Mus musculus BEN domain-containing protein 7 (Bend7)

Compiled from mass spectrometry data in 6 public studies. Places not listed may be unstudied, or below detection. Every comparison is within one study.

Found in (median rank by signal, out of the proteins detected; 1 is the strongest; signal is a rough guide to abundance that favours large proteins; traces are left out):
MIN6 cells [#660 of 8300 (1 study)]
urine [#1300 of 2000 (1 study)]
intestine [#3700 of 7800 (2 studies, 3300 to 4100)]
lung [#4600 of 9100 (2 studies, 2700 to 6500)]

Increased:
4 weeks vs 1 week of age, in kidney of C57BL/6J mice: 1.5× (n=10)

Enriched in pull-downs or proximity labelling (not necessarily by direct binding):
PROX1 pull-down vs control IgG, in anti-PROX1 and control IgG chromatin pull-downs from crosslinked nuclear extracts of liver of adult C57BL/6N mice: quantified only in PROX1 (n=4)